# SNX8, PX domain-containing protein, Gallus gallus

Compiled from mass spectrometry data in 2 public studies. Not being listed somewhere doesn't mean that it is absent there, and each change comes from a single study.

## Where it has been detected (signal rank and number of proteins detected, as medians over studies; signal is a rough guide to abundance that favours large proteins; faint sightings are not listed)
liver; rank 3000 of 5300 (1 study)

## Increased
day 15 vs day 1 of chondrogenic culture, in chondrogenic micromass cultures from chicken embryonic limb bud chondroprogenitor cells: 14-fold (n=3)
day 6 vs day 1 of chondrogenic culture, in chondrogenic micromass cultures from chicken embryonic limb bud chondroprogenitor cells: 3.8-fold (n=3)